**C4B63_13g1060c Uncharacterized protein, Trypanosoma cruzi**

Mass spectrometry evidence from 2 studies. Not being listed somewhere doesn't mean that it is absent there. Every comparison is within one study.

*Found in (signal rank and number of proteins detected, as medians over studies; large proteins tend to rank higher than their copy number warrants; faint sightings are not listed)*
- cultured cells (Trypanosoma cruzi with Rattus norvegicus); no. 1400 of 3100 (1 study)
- cultured cells; no. 1500 of 3200 (1 study)
- trypomastigotes; no. 1300 of 2300 (1 study)

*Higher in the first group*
- Trypanosoma cruzi Sylvio X10 metacyclic trypomastigotes purified from culture vs Trypanosoma cruzi Sylvio X10 epimastigotes from axenic culture; metacyclic trypomastigotes vs epimastigotes: 2x (n=4)